**Cell cycle checkpoint protein RAD17 (RAD17) in Homo sapiens**

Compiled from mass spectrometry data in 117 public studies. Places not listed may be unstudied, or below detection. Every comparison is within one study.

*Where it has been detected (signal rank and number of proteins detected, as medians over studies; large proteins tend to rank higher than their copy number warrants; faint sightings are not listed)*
A2780 cells  rank 1800 of 7300 (1 study)
vertebra bone marrow  rank 1800 of 5400 (1 study)
pelvis bone marrow  rank 2100 of 5500 (1 study)
vertebra  rank 2300 of 5700 (1 study)
U937 cells  rank 2600 of 7300 (1 study)
skull  rank 2200 of 5100 (1 study)
pelvis  rank 2400 of 5400 (1 study)
LM2 cells  rank 3100 of 7400 (1 study)
PANC-1 cells  rank 3400 of 8400 (1 study)
heart left ventricle  rank 2800 of 5500 (1 study)
liver endothelial cells  rank 3500 of 8400 (1 study)
cardiac endothelial cells  rank 3600 of 8400 (1 study)
LX-2 cells  rank 3400 of 7300 (2 studies, 2500 to 4300)
lung endothelial cells  rank 3700 of 8500 (1 study)
kidney endothelial cells  rank 3700 of 8500 (1 study)
brain endothelial cells  rank 3900 of 8500 (1 study)
CD4+ CAR-T cells  rank 3000 of 5100 (1 study)
melanoma cells  rank 3700 of 7400 (1 study)
blood outgrowth endothelial cells  rank 3900 of 8300 (1 study)
aortic endothelial cells  rank 4000 of 8600 (1 study)
MM.1S cells  rank 3900 of 8300 (1 study)
HUVEC  rank 4100 of 8500 (1 study)
Ramos cells  rank 3600 of 6700 (2 studies, 3200 to 4100)
Merkel cell carcinoma xenograft tumor (Homo sapiens with Mus musculus)  rank 4600 of 11000 (1 study)
embryoid bodies  rank 4400 of 9500 (1 study)
D283 Med cells  rank 4500 of 9600 (1 study)
SK-N-BE(2) cells  rank 4100 of 7600 (1 study)
MV4-11 cells  rank 4100 of 7400 (1 study)
induced pluripotent stem cells  rank 4300 of 8000 (6 studies, 3600 to 6500)
LNCaP AI cells  rank 4000 of 6700 (1 study)
NCI-H929 cells  rank 4500 of 8500 (1 study)
NALM-6 cells  rank 4400 of 8100 (1 study)
osteoblasts  rank 4100 of 7100 (1 study)
HMy2.C1R cells  rank 4400 of 7700 (1 study)
giant cell tumor of bone cells  rank 4200 of 7000 (1 study)
LNCaP cells  rank 4400 of 7600 (2 studies, 4100 to 4600)
osteosarcoma cells  rank 4200 of 7100 (1 study)
OCI-Ly1 cells  rank 4500 of 7900 (1 study)
KBM-7 cells  rank 4400 of 7500 (1 study)
THP-1 cells  rank 4000 of 6200 (2 studies, 3900 to 4100)
RKO cells  rank 4400 of 7300 (1 study)
TIG-3 cells  rank 4300 of 6700 (1 study)
neurons  rank 4000 of 5800 (1 study)
JJN-3 cells  rank 4800 of 8400 (1 study)
double-positive cells  rank 4000 of 5800 (1 study)
ovarian clear cell carcinoma cells  rank 4100 of 6100 (1 study)
K562 cells  rank 4700 of 7900 (6 studies, 1800 to 5800)
SEM cells  rank 4800 of 8100 (1 study)
iPSC-derived endothelial cells  rank 4400 of 6700 (1 study)
Jurkat cells  rank 4600 of 7500 (6 studies, 3900 to 6000)
T-ALL cells  rank 4600 of 7500 (1 study)
RC-K8 cells  rank 4800 of 7800 (1 study)
iPSC-derived cardiomyocytes  rank 5000 of 8600 (2 studies, 2800 to 7200)
HCT116 cells  rank 5100 of 8700 (5 studies, 3700 to 6200)
Ewing sarcoma cells  rank 4700 of 7300 (1 study)
HepG2 cells  rank 4700 of 7200 (1 study)
mobilized peripheral blood CD34+ cells  rank 5000 of 8300 (1 study)
TEX cells  rank 4500 of 6800 (1 study)
VCaP cells  rank 4700 of 7100 (1 study)
SH-SY5Y cells  rank 5400 of 9400 (3 studies, 5200 to 6200)
IMR-90 cells  rank 4800 of 7500 (1 study)
bone marrow mesenchymal stem cells  rank 4700 of 7100 (1 study)
HEK293 cells  rank 5300 of 8700 (7 studies, 1700 to 6400)
MEL202 R625G-DEG cells  rank 5000 of 7900 (1 study)
LP-1 cells  rank 5100 of 8100 (1 study)
NCI-H660 cells  rank 5600 of 9500 (1 study)
embryonic stem cells  rank 5400 of 9000 (3 studies, 4600 to 5500)
kidney tubular epithelial cells  rank 5500 of 9200 (1 study)
HFFF-TERT fibroblasts (Homo sapiens with Vaccinia virus)  rank 4900 of 7200 (1 study)
HFFF-TERT fibroblasts  rank 4900 of 7000 (1 study)
THP-1 macrophages (Homo sapiens with Vaccinia virus)  rank 4900 of 7200 (1 study)
placenta barrier model  rank 4900 of 7000 (1 study)
SK-MEL-28 cells  rank 6100 of 11000 (1 study)
A375 cells  rank 5500 of 8500 (2 studies, 5300 to 5600)
NB1 cells  rank 5400 of 8300 (2 studies, 4300 to 6600)
cultured cancer cells  rank 5500 of 8300 (1 study)
foreskin fibroblasts  rank 5700 of 9000 (1 study)
leukemic stem/progenitor cells  rank 5300 of 7800 (1 study)
Huh7 cells  rank 6200 of 11000 (1 study)
22Rv1 cells  rank 5100 of 7300 (1 study)
A549 cells  rank 5500 of 8100 (3 studies, 5400 to 6400)
MCF7 cells  rank 5400 of 8000 (3 studies, 5100 to 5400)
lymphoma cell lines  rank 5800 of 9100 (1 study)
prostate cancer cells  rank 6000 of 9600 (1 study)
SW480 cells  rank 5600 of 8500 (1 study)
1321N1 cells  rank 6400 of 11000 (1 study)
HT-1080 cells  rank 5800 of 8900 (1 study)
MDA-MB-231 cells  rank 5900 of 9300 (4 studies, 4600 to 6300)
SK-MEL-147 cells  rank 5500 of 8000 (1 study)
iPSC-derived neural cells  rank 5800 of 8300 (1 study)
LS180 cells  rank 6700 of 11000 (1 study)
U2OS cells  rank 6300 of 9300 (2 studies, 5800 to 6800)
HEK293T cells  rank 6400 of 9600 (3 studies, 4600 to 6600)
PC-3 cells  rank 6300 of 9000 (1 study)
MDA-MB-468 cells  rank 7000 of 11000 (1 study)

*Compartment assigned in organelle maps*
nucleus  U2OS cells, NCI-H1975 cells, NCI-H2009 cells

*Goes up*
human HCT116 cells; indisulam (24 h) vs DMSO: 2.9-fold (n=6)
H9 human embryonic stem cells differentiating into induced neurons by NGN2 induction; day 2 vs day 0 of neuronal differentiation: 1.4-fold (n=2)
H9 human embryonic stem cells differentiating into induced neurons by NGN2 induction; day 4 vs day 0 of neuronal differentiation: 1.6-fold (n=2)
H9 human embryonic stem cells differentiating into induced neurons by NGN2 induction; day 6 vs day 0 of neuronal differentiation: 1.6-fold (n=2)
H9 human embryonic stem cells differentiating into induced neurons by NGN2 induction; day 8 vs day 0 of neuronal differentiation: 1.4-fold (n=2); this study has 2 more such comparisons
human induced pluripotent stem cells 201B7 vs human dermal fibroblasts HDF1388 in culture; iPSC 201B7 vs parental dermal fibroblasts: 2.8-fold (n=3)
human NB1 neuroblastoma cells; ALKAL2 with lorlatinib vs ALKAL2 alone, 24 h: 1.3-fold (n=2)
human OVCAR-8 ovarian cancer cells; ATG9A knockout vs sgGAL4 control: 1.6-fold (n=3)
human SW620 colorectal adenocarcinoma cells vs human SW480 colorectal adenocarcinoma cells; SW620 vs SW480 cells: 1.3-fold (n=3)

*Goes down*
FACS-sorted erythroid cells from in vitro differentiation of human CD34+ hematopoietic stem and progenitor cells; orthochromatic stage vs polychromatophilic stage: 1.7-fold (n=4)
human HMC3 microglial cells; narciclasine (24 h) vs DMSO: 2.1-fold (n=3)
human HMC3 microglial cells; Torin2 (24 h) vs DMSO: 1.8-fold (n=3)
proliferative early-passage human IMR90 lung fibroblasts; Inflachromene (5 days) vs untreated: 2.7-fold (n=3)
proliferative early-passage human IMR90 lung fibroblasts; serum starvation (0.01% FBS, 1 day) vs complete medium: 1.6-fold (n=3)
human KOLF2.1J iPSCs differentiated into neurons in culture; day 10 of neuronal differentiation vs undifferentiated iPSCs: 1.6-fold (n=5)
human KOLF2.1J iPSCs differentiated into neurons in culture; day 14 of neuronal differentiation vs undifferentiated iPSCs: 1.8-fold (n=5)
human KOLF2.1J iPSCs differentiated into neurons in culture; day 21 of neuronal differentiation vs undifferentiated iPSCs: 1.9-fold (n=5)
human KOLF2.1J iPSCs differentiated into neurons in culture; day 28 of neuronal differentiation vs undifferentiated iPSCs: 3.4-fold (n=5)
human NGN3-inducible iPSC-derived neurons (NGN3m line) differentiated in culture; day 5 vs day 3 of doxycycline-induced NGN3 differentiation: quantified only in Day 3 (n=3)
human Ff-I01 iPSCs differentiated into hepatocyte-like cells in 2D culture; day 13 of differentiation vs day 0 iPSCs: 1.5-fold (n=3)
human Ff-I01 iPSCs differentiated into hepatocyte-like cells in 2D culture; day 17 of differentiation vs day 0 iPSCs: 3.2-fold (n=2)
human Ff-I01 iPSCs differentiated into hepatocyte-like cells in 2D culture; day 21 of differentiation vs day 0 iPSCs: 2.4-fold (n=3)
human K029A melanoma cells; chronic BRAF-inhibitor resistant vs parental, both DMSO-treated: 1.4-fold (n=3)
NP-40-soluble proteins of human K562 cells; heat shock (0 h recovery) vs mock shock: 1.4-fold (n=3)
NP-40-soluble proteins of human K562 cells; heat shock (1 h recovery) vs mock shock: 1.4-fold (n=3)
human LNCaP cells; compound T (48 h) vs DMSO: 1.8-fold (n=3)
human MCF7 breast cancer cells; tamoxifen-resistant (TAMR) vs parental, both serum-starved and unstimulated: 1.5-fold (n=3)
human MDA-MB-231 breast cancer cells; CD44 siRNA knockdown vs control: 1.5-fold (n=3)
human PC3 prostate cancer cells vs human RWPE-1 benign prostate epithelial cells; PC3 prostate cancer cells vs benign RWPE-1 cells, both in MEM: 1.9-fold (n=3)
in vitro differentiated human SGBS adipocytes; 10 µM TBBPA vs DMSO (8 days): quantified only in DMSO 8 days (n=4)
human SH-SY5Y neuroblastoma cells; differentiation for 10 days vs undifferentiated, wild type: 1.5-fold (n=3)
human SUM159 breast cancer cells; MZ1-resistant vs parental: quantified only in parental (n=4)

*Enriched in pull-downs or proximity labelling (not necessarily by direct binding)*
Strep affinity pull-downs from human HEK293T cells; TwinStrep-AMPK alpha1 pull-down vs vector control pull-down: 8.5-fold (n=3)

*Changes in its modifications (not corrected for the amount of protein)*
S71 phosphorylation (O75943): human PANC-1 pancreatic carcinoma cells; vvDD-IL2 vaccinia virus infection vs mock: 1.6-fold higher (n=4)